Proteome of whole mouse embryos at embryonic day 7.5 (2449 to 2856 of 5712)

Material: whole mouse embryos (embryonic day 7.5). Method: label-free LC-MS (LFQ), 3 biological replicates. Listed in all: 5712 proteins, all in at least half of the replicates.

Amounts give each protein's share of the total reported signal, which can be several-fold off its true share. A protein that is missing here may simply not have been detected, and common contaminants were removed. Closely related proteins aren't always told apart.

gene,protein,amount (ppm)
Maged2,Melanoma-associated antigen D1,34
Pbk,Lymphokine-activated killer T-cell-originated protein kinase,34
Riox2,Ribosomal oxygenase 2,34
Gfus,GDP-L-fucose synthase,34
LRWD1,Leucine-rich repeat and WD repeat-containing protein 1,34
Gga3,ADP-ribosylation factor-binding protein GGA3,34
Ptpn2,Tyrosine-protein phosphatase non-receptor type 2,34
Washc5,WASH complex subunit 5,34
Ces1c,Carboxylesterase 1C,34
Smad2,Mothers against decapentaplegic homolog 2,34
Ints2,Integrator complex subunit 2,34
Mrpl40,Large ribosomal subunit protein mL40,34
Cgnl1,Cingulin-like protein 1,34
Mrps22,Small ribosomal subunit protein mS22,34
Emc2,ER membrane protein complex subunit 2,33
Papss1,Bifunctional 3'-phosphoadenosine 5'-phosphosulfate synthase 1,33
Cog3,Conserved oligomeric Golgi complex subunit 3,33
Abcg2,Broad substrate specificity ATP-binding cassette transporter ABCG2,33
Psme3ip1,PSME3-interacting protein,33
Lamtor1,Ragulator complex protein LAMTOR1,33
Serpina3n,Serine protease inhibitor A3N,33
Sar1b,Small COPII coat GTPase SAR1B,33
Kdm5c,Lysine-specific demethylase 5C,33
Virma,Protein virilizer homolog,33
Ppig,Peptidyl-prolyl cis-trans isomerase G,33
Pip4p2,"Type 2 phosphatidylinositol 4,5-bisphosphate 4-phosphatase",33
Map7d1,MAP7 domain-containing protein 1,33
Hmgcl,"Hydroxymethylglutaryl-CoA lyase, mitochondrial",33
Ssr3,Translocon-associated protein subunit gamma,33
Nsdhl,"Sterol-4-alpha-carboxylate 3-dehydrogenase, decarboxylating",33
Prkci,Protein kinase C iota type,33
Pex14,Peroxisomal membrane protein PEX14,33
Pola2,DNA polymerase alpha subunit B,33
Efhd2,EF-hand domain-containing protein D2,33
Rbm6,RNA binding motif protein 6,33
Ighv1-42,Immunoglobulin heavy variable V1-42,33
Ccdc86,Coiled-coil domain-containing protein 86,33
Pitpna,Phosphatidylinositol transfer protein alpha isoform,33
Eea1,Early endosome antigen 1,33
Ppp4r1,Serine/threonine-protein phosphatase 4 regulatory subunit 1,33
Ate1,Arginyl-tRNA--protein transferase 1,33
Ubl7,Ubiquitin-like protein 7,33
Txndc9,Thioredoxin domain-containing protein 9,33
Ero1a,ERO1-like protein alpha,33
Cdh2,Cadherin-2,32
Supv3l1,"ATP-dependent RNA helicase SUPV3L1, mitochondrial",32
Pdcd6,Programmed cell death protein 6,32
Irf2bp1,Interferon regulatory factor 2-binding protein 1,32
Zmat2,Zinc finger matrin-type protein 2,32
Dera,Deoxyribose-phosphate aldolase,32
Coa7,Cytochrome c oxidase assembly factor 7,32
Itch,E3 ubiquitin-protein ligase Itchy,32
Dnajb6,DnaJ homolog subfamily B member 6,32
Utp3,Something about silencing protein 10,32
Nelfa,Negative elongation factor A,32
Mical1,[F-actin]-monooxygenase MICAL1,32
Fam3c,Protein FAM3C,32
Itsn1,Intersectin-1,32
Cops7b,COP9 signalosome complex subunit 7b,32
Sap130,Histone deacetylase complex subunit SAP130,32
Dcp1a,mRNA-decapping enzyme 1A,32
Htatsf1,17S U2 SnRNP complex component HTATSF1,32
Znf281,Zinc finger protein 281,32
Ints12,Integrator complex subunit 12,32
Ndufb9,NADH dehydrogenase [ubiquinone] 1 beta subcomplex subunit 9,32
Serf2,Small EDRK-rich factor 2,32
Ube2s,Ubiquitin-conjugating enzyme E2 S,32
Gsk3b,Glycogen synthase kinase-3 beta,32
Hmgn5,High mobility group nucleosome-binding domain-containing protein 5,32
Abi1,Abl interactor 1,32
Pik3r4,Phosphoinositide 3-kinase regulatory subunit 4,32
Cul4a,Cullin-4A,32
Srp9,Signal recognition particle 9 kDa protein,32
Rps4l,40S ribosomal protein S4,32
Afg3l2,Mitochondrial inner membrane m-AAA protease component AFG3L2,32
Dus3l,tRNA-dihydrouridine(47) synthase [NAD(P)(+)]-like,32
Ncdn,Neurochondrin,32
Nectin2,Nectin-2,32
Dnajc10,DnaJ homolog subfamily C member 10,32
Myo18a,Unconventional myosin-XVIIIa,31
Ldb1,LIM domain-binding protein 1,31
Atad1,Outer mitochondrial transmembrane helix translocase,31
Fads2,Acyl-CoA 6-desaturase,31
Sh3glb1,Endophilin-B1,31
Trim32,E3 ubiquitin-protein ligase TRIM32,31
Rrp36,Ribosomal RNA processing protein 36 homolog,31
Bend3,BEN domain-containing protein 3,31
Saal1,Protein SAAL1,31
Tmco1,Calcium load-activated calcium channel,31
Exosc5,Exosome complex component RRP46,31
Pccb,"Propionyl-CoA carboxylase beta chain, mitochondrial",31
Chmp1a,Charged multivesicular body protein 1a,31
Pelo,Protein pelota homolog,31
Akap9,A kinase anchor protein 9,31
Stk3,Serine/threonine-protein kinase 3,31
Rheb,GTP-binding protein Rheb,31
Pdzk1,Na(+)/H(+) exchange regulatory cofactor NHE-RF3,31
Focad,Focadhesin,31
Mrpl46,Large ribosomal subunit protein mL46,31
Wls,Protein wntless homolog,31
Tsg101,Tumor susceptibility gene 101 protein,31
Ufl1,E3 UFM1-protein ligase 1,31
Morc2a,ATPase MORC2A,31
Dock1,Dedicator of cytokinesis protein 1,31
Arfgap1,ADP-ribosylation factor GTPase-activating protein 1,31
Spcs3,Signal peptidase complex subunit 3,31
Rab21,Ras-related protein Rab-21,31
Kdm3a,Lysine-specific demethylase 3A,31
Mrps6,Small ribosomal subunit protein bS6m,31
Fis1,Mitochondrial fission 1 protein,31
Strn4,Striatin-4,31
Timm8b,Mitochondrial import inner membrane translocase subunit Tim8 B,31
Carnmt1,Carnosine N-methyltransferase,31
Naa20,N-alpha-acetyltransferase 20,31
Mtx2,Metaxin-2,31
Dcaf1,DDB1- and CUL4-associated factor 1,31
Ints8,Integrator complex subunit 8,31
Hacd3,Very-long-chain (3R)-3-hydroxyacyl-CoA dehydratase 3,31
Hs1bp3,HCLS1-binding protein 3,31
Gk,Glycerol kinase,31
Gale,UDP-glucose 4-epimerase,31
Nxn,Nucleoredoxin,31
Kti12,Protein KTI12 homolog,30
Map2k6,Dual specificity mitogen-activated protein kinase kinase 6,30
Rbm42,RNA-binding protein 42,30
Znf512,Zinc finger protein 512,30
Mob4,MOB-like protein phocein,30
Pcbd1,Pterin-4-alpha-carbinolamine dehydratase,30
Polr3c,DNA-directed RNA polymerase III subunit RPC3,30
Orc3,Origin recognition complex subunit 3,30
Riok2,Serine/threonine-protein kinase RIO2,30
Pdk3,"[Pyruvate dehydrogenase (acetyl-transferring)] kinase isozyme 3, mitochondrial",30
Nt5c3b,7-methylguanosine phosphate-specific 5'-nucleotidase,30
Dnaaf10,Dynein axonemal assembly factor 10,30
Trmt1l,tRNA (guanine(27)-N(2))-dimethyltransferase,30
Asah1,Acid ceramidase,30
Pphln1,Periphilin-1,30
Lage3,EKC/KEOPS complex subunit Lage3,30
Pcca,"Propionyl-CoA carboxylase alpha chain, mitochondrial",30
Sumo3,Small ubiquitin-related modifier 3,30
Melk,Maternal embryonic leucine zipper kinase,30
Naf1,H/ACA ribonucleoprotein complex non-core subunit NAF1,30
Soat2,Sterol O-acyltransferase 2,30
Bub1b,Mitotic checkpoint serine/threonine-protein kinase BUB1 beta,30
Rnf20,E3 ubiquitin-protein ligase BRE1A,30
Rrp7a,Ribosomal RNA-processing protein 7 homolog A,30
Arpc1b,Actin-related protein 2/3 complex subunit 1B,30
Tf,Serotransferrin,30
Mrpl41,Large ribosomal subunit protein mL41,30
Esrp1,Epithelial splicing regulatory protein 1,30
Slc4a1ap,"Solute carrier family 4 (anion exchanger), member 1, adaptor protein",30
Klc4,Kinesin light chain 4,30
Zfp106,Zinc finger protein 106,30
Jmjd6,Bifunctional arginine demethylase and lysyl-hydroxylase JMJD6,30
Map3k4,Mitogen-activated protein kinase kinase kinase 4,30
Rap2c,Ras-related protein Rap-2c,30
Fkbp11,Peptidyl-prolyl cis-trans isomerase FKBP11,30
Cep131,Centrosomal protein of 131 kDa,30
Mrpl22,Large ribosomal subunit protein uL22m,30
Map2k2,Dual specificity mitogen-activated protein kinase kinase 2,30
Ankhd1,Ankyrin repeat and KH domain containing 1,30
Palld,Palladin,30
Zc3hc1,Zinc finger C3HC-type protein 1,30
Pum2,Pumilio RNA-binding family member 2,29
Gng12,Guanine nucleotide-binding protein G(I)/G(S)/G(O) subunit gamma-12,29
Rraga,Ras-related GTP-binding protein A,29
Purb,Transcriptional regulator protein Pur-beta,29
Ep400,E1A-binding protein p400,29
Vps26b,Vacuolar protein sorting-associated protein 26B,29
Arl2,ADP-ribosylation factor-like protein 2,29
Sptlc2,Serine palmitoyltransferase 2,29
Capg,Macrophage-capping protein,29
Chtf18,Chromosome transmission fidelity protein 18 homolog,29
Ppp2ca,Serine/threonine-protein phosphatase 2A catalytic subunit alpha isoform,29
Mettl3,mRNA m(6)A methyltransferase,29
Sall1,Sal-like protein 1,29
Kgd4,Alpha-ketoglutarate dehydrogenase component 4,29
Mpdu1,Mannose-P-dolichol utilization defect 1 protein,29
Mrpl19,Large ribosomal subunit protein bL19m,29
Mdp1,Magnesium-dependent phosphatase 1,29
Setd3,Actin-histidine N-methyltransferase,29
Tars2,"Threonine--tRNA ligase, mitochondrial",29
Mapk8,Mitogen-activated protein kinase 8,29
Lpcat1,Lysophosphatidylcholine acyltransferase 1,29
Naxe,NAD(P)H-hydrate epimerase,29
Septin6,Septin-6,29
Ptpn13,Tyrosine-protein phosphatase non-receptor type 13,29
Nub1,NEDD8 ultimate buster 1,29
Ppp1r2,Protein phosphatase inhibitor 2,29
Mob1a,MOB kinase activator 1A,29
Sord,Sorbitol dehydrogenase,29
Fyttd1,UAP56-interacting factor,29
Nuf2,Kinetochore protein Nuf2,29
Tarbp1,tRNA (guanosine(18)-2'-O)-methyltransferase TARBP1,29
Napg,Gamma-soluble NSF attachment protein,29
Arfgef1,Brefeldin A-inhibited guanine nucleotide-exchange protein 1,29
Tubg1/Tubg2,Tubulin gamma-1 chain,29
Mex3a,Mex3 RNA binding family member A,29
Arid3a,AT-rich interactive domain-containing protein 3A,29
Hk1,Hexokinase-1,29
Mogat2,2-acylglycerol O-acyltransferase 2,29
Flot2,Flotillin-2,29
Isoc1,Isochorismatase domain-containing protein 1,29
Czib,CXXC motif containing zinc binding protein,29
Ndufs4,"NADH dehydrogenase [ubiquinone] iron-sulfur protein 4, mitochondrial",29
Llgl1,Lethal(2) giant larvae protein homolog 1,29
Cc2d1b,Coiled-coil and C2 domain-containing protein 1B,29
Aurka,Aurora kinase A,29
Apip,Methylthioribulose-1-phosphate dehydratase,29
Pcyox1,Prenylcysteine oxidase 1,29
Wdr70,WD repeat-containing protein 70,29
Tsen34,tRNA-splicing endonuclease subunit Sen34,29
Sugp1,SURP and G-patch domain-containing protein 1,29
Smarca1,SWI/SNF-related matrix-associated actin-dependent regulator of chromatin subfamily A member 1,29
Kdm2a,Lysine-specific demethylase 2A,29
Nmt2,Glycylpeptide N-tetradecanoyltransferase 2,28
Cdc123,Translation initiation factor eIF2 assembly protein,28
Ndufb10,NADH dehydrogenase [ubiquinone] 1 beta subcomplex subunit 10,28
Mrps5,Small ribosomal subunit protein uS5m,28
Lancl1,Glutathione S-transferase LANCL1,28
Gtf2e2,General transcription factor IIE subunit 2,28
Mettl13,eEF1A lysine and N-terminal methyltransferase,28
Pdhx,"Pyruvate dehydrogenase protein X component, mitochondrial",28
Hmox2,Heme oxygenase 2,28
Smc6,Structural maintenance of chromosomes protein 6,28
Map2k4,Dual specificity mitogen-activated protein kinase kinase 4,28
Acot7,Cytosolic acyl coenzyme A thioester hydrolase,28
Cttnbp2nl,CTTNBP2 N-terminal-like protein,28
Bola1,BolA-like protein 1,28
Syne2,Nesprin-2,28
Mrpl43,Large ribosomal subunit protein mL43,28
Ppfibp1,Liprin-beta-1,28
Coro7,Coronin-7,28
Nosip,Nitric oxide synthase-interacting protein,28
Dctn3,Dynactin subunit 3,28
Mcm3ap,Germinal-center associated nuclear protein,28
Exosc4,Exosome complex component RRP41,28
Ogfr,Opioid growth factor receptor,28
Poldip2,Polymerase delta-interacting protein 2,28
Atp6v1d,V-type proton ATPase subunit D,28
Ddx3y,ATP-dependent RNA helicase DDX3Y,28
Mrpl2,Large ribosomal subunit protein uL2m,28
Riok1,Serine/threonine-protein kinase RIO1,28
Aars2,"Alanine--tRNA ligase, mitochondrial",28
Cdca7l,Cell division cycle-associated 7-like protein,28
Gclc,Glutamate--cysteine ligase catalytic subunit,28
Mipep,Mitochondrial intermediate peptidase,28
Cwc27,Spliceosome-associated protein CWC27 homolog,28
Palm3,Paralemmin-3,28
Mvd,Diphosphomevalonate decarboxylase,28
Niban2,Protein Niban 2,28
Scyl1,N-terminal kinase-like protein,28
Scaf8,SR-related and CTD-associated factor 8,28
Cog5,Conserved oligomeric Golgi complex subunit 5,28
Sptlc1,Serine palmitoyltransferase 1,28
Cdc27,Cell division cycle protein 27 homolog,28
Myo1c,Unconventional myosin-Ic,27
Git1,ARF GTPase-activating protein GIT1,27
Ncor2,Nuclear receptor corepressor 2,27
Ndufa2,NADH dehydrogenase [ubiquinone] 1 alpha subcomplex subunit 2,27
Gabpa,GA-binding protein alpha chain,27
H2-Q10,"H-2 class I histocompatibility antigen, Q10 alpha chain",27
Xrn1,5'-3' exoribonuclease 1,27
Ntmt1,N-terminal Xaa-Pro-Lys N-methyltransferase 1,27
Nedd8,Ubiquitin-like protein NEDD8,27
Srbd1,S1 RNA-binding domain-containing protein 1,27
Pcmt1,Protein-L-isoaspartate(D-aspartate) O-methyltransferase,27
Pgap1,GPI inositol-deacylase,27
Prpf38b,Pre-mRNA-splicing factor 38B,27
Paox,Peroxisomal N(1)-acetyl-spermine/spermidine oxidase,27
Golph3,Golgi phosphoprotein 3,27
Ipo8,Importin-8,27
Nova2,RNA-binding protein Nova-2,27
Capn2,Calpain-2 catalytic subunit,27
Lsr,Lipolysis-stimulated lipoprotein receptor,27
Cd2bp2,CD2 antigen cytoplasmic tail-binding protein 2,27
Gfpt2,Glutamine--fructose-6-phosphate aminotransferase [isomerizing] 2,27
Nme4,"Nucleoside diphosphate kinase, mitochondrial",27
Safb2,Scaffold attachment factor B2,27
Gnpnat1,Glucosamine 6-phosphate N-acetyltransferase,27
Arhgef7,Rho guanine nucleotide exchange factor 7,27
Rpf1,Ribosome production factor 1,27
Cyp20a1,Cytochrome P450 20A1,27
Yif1b,Protein YIF1B,27
Enoph1,Enolase-phosphatase E1,27
Zfand6,AN1-type zinc finger protein 6,27
Ppm1a,Protein phosphatase 1A,27
Ppic,Peptidyl-prolyl cis-trans isomerase C,27
Fcf1,rRNA-processing protein FCF1 homolog,27
Prcp,Lysosomal Pro-X carboxypeptidase,27
Fnta,Protein farnesyltransferase/geranylgeranyltransferase type-1 subunit alpha,27
Stk38l,Serine/threonine-protein kinase 38-like,27
Heatr5b,HEAT repeat-containing protein 5B,27
Aurkb,Aurora kinase B,27
Inpp5f,Phosphatidylinositide phosphatase SAC2,27
Slc12a7,Solute carrier family 12 member 7,27
Nfs1,Cysteine desulfurase,27
Ddx31,ATP-dependent DNA helicase DDX31,27
Gfm2,"Ribosome-releasing factor 2, mitochondrial",27
Rbm47,RNA-binding protein 47,27
Kif21a,Kinesin-like protein KIF21A,27
Pih1d1,PIH1 domain-containing protein 1,27
Bacc1,BPTF-associated chromatin complex component 1,27
Ube2r2,Ubiquitin-conjugating enzyme E2 R2,27
Blvrb,Flavin reductase (NADPH),27
Phpt1,14 kDa phosphohistidine phosphatase,27
Lztfl1,Leucine zipper transcription factor-like protein 1,27
Shoc2,Leucine-rich repeat protein SHOC-2,26
Vamp7,Vesicle-associated membrane protein 7,26
Ndufs8,"NADH dehydrogenase [ubiquinone] iron-sulfur protein 8, mitochondrial",26
Pkp2,Plakophilin-2,26
Ppfia1,Ppfia1 protein,26
Orc4,Origin recognition complex subunit 4,26
Mrpl13,Large ribosomal subunit protein uL13m,26
Gpc1,Glypican-1,26
Mrpl3,Large ribosomal subunit protein uL3m,26
Washc4,WASH complex subunit 4,26
Wasl,Actin nucleation-promoting factor WASL,26
Cdca3,Cell division cycle-associated protein 3,26
Utp11,Probable U3 small nucleolar RNA-associated protein 11,26
Ddah1,"N(G),N(G)-dimethylarginine dimethylaminohydrolase 1",26
Cdkn2aip,CDKN2A-interacting protein,26
Kdm5b,Lysine-specific demethylase 5B,26
Ndufb8,"NADH dehydrogenase [ubiquinone] 1 beta subcomplex subunit 8, mitochondrial",26
Uhrf2,E3 ubiquitin-protein ligase UHRF2,26
Tom1,Target of Myb1 membrane trafficking protein,26
Rptor,Regulatory-associated protein of mTOR,26
Preb,Guanine nucleotide-exchange factor SEC12,26
Rbm7,RNA-binding protein 7,26
Arid1b,AT-rich interactive domain-containing protein 1B,26
Zc3hav1l,Zinc finger CCCH-type antiviral protein 1-like,26
Arhgap17,Rho GTPase-activating protein 17,26
Spin1,Spindlin-1,26
Psmg4,Proteasome assembly chaperone 4,26
Ric8a,Chaperone Ric-8A,26
Decr1,"2,4-dienoyl-CoA reductase [(3E)-enoyl-CoA-producing], mitochondrial",26
Vcpip1,Deubiquitinating protein VCPIP1,26
Itgav,Integrin alpha-V,26
Ctc1,CST complex subunit CTC1,26
Mrpl53,Large ribosomal subunit protein mL53,26
Acsl1,Long-chain-fatty-acid--CoA ligase 1,26
Hmmr,Hyaluronan mediated motility receptor,26
Mta3,Metastasis-associated protein MTA3,26
Trappc3,Trafficking protein particle complex subunit 3,26
Lss,Lanosterol synthase,26
Grk2,Beta-adrenergic receptor kinase 1,26
Atp6v1f,V-type proton ATPase subunit F,26
Ddx11,ATP-dependent DNA helicase DDX11,26
Ncor1,Nuclear receptor corepressor 1,26
Rab3gap1,Rab3 GTPase-activating protein catalytic subunit,26
Znf593,Zinc finger protein 593,25
Bag1,BAG family molecular chaperone regulator 1,25
Cpsf4,Cleavage and polyadenylation specificity factor subunit 4,25
Cfap20,Cilia- and flagella-associated protein 20,25
Bnip1,Vesicle transport protein SEC20,25
Arl1,ADP-ribosylation factor-like protein 1,25
Lmna,Prelamin-A/C,25
Mtmr6,"Phosphatidylinositol-3,5-bisphosphate 3-phosphatase MTMR6",25
Upf2,Regulator of nonsense transcripts 2,25
Paxbp1,PAX3- and PAX7-binding protein 1,25
Cyb5b,Cytochrome b5 type B,25
Ankle2,Ankyrin repeat and LEM domain-containing protein 2,25
Grcc10,Protein C10,25
Rasa1,Ras GTPase-activating protein 1,25
Ugp2,UTP--glucose-1-phosphate uridylyltransferase,25
Gng2,Guanine nucleotide-binding protein G(I)/G(S)/G(O) subunit gamma-2,25
Haus5,HAUS augmin-like complex subunit 5,25
Acbd3,Golgi resident protein GCP60,25
Agk,"Acylglycerol kinase, mitochondrial",25
Strn,Striatin,25
Srsf4,Serine/arginine-rich splicing factor 4,25
Arfip1,Arfaptin-1,25
Scd2,Stearoyl-CoA desaturase 2,25
Rcn3,Reticulocalbin-3,25
Gins2,DNA replication complex GINS protein PSF2,25
Skic2,Superkiller complex protein 2,25
Mphosph8,M-phase phosphoprotein 8,25
Smg1,Serine/threonine-protein kinase SMG1,25
Telo2,Telomere length regulation protein TEL2 homolog,25
Commd9,COMM domain-containing protein 9,25
Tomm6,Mitochondrial import receptor subunit TOM6 homolog,25
Nrf1,Nuclear respiratory factor 1,25
Mrpl28,Large ribosomal subunit protein bL28m,25
Cdkal1,Threonylcarbamoyladenosine tRNA methylthiotransferase,25
Imp4,U3 small nucleolar ribonucleoprotein protein IMP4,25
Tut4,Terminal uridylyltransferase 4,25
Cox7a2l,"Cytochrome c oxidase subunit 7A2-like, mitochondrial",25
Mrpl47,Large ribosomal subunit protein uL29m,25
Tmem43,Transmembrane protein 43,25
Vps53,Vacuolar protein sorting-associated protein 53 homolog,25
Nme7,Nucleoside diphosphate kinase homolog 7,25
Ahsa2,Activator of 90 kDa heat shock protein ATPase homolog 2,25
QNG1,Queuosine 5'-phosphate N-glycosylase/hydrolase,25
Nfxl1,"Nuclear transcription factor, X-box binding-like 1",25
Zwilch,Protein zwilch homolog,25
Ttc4,Tetratricopeptide repeat protein 4,25
Mia2,Melanoma inhibitory activity protein 2,25
Klhl9,Kelch-like protein 9,25
Tmem258,Dolichyl-diphosphooligosaccharide--protein glycosyltransferase subunit TMEM258,25
Mtch1,Mitochondrial carrier homolog 1,24
Cwf19l1,CWF19-like protein 1,24
Uqcrh,"Cytochrome b-c1 complex subunit 6, mitochondrial",24
Yy1,Transcriptional repressor protein YY1,24
Pak4,Serine/threonine-protein kinase PAK 4,24
Rsrc2,Arginine/serine-rich coiled-coil protein 2,24
Plcg2,"1-phosphatidylinositol 4,5-bisphosphate phosphodiesterase gamma-2",24
Ccz1,Vacuolar fusion protein CCZ1 homolog,24
Nxt1,NTF2-related export protein 1,24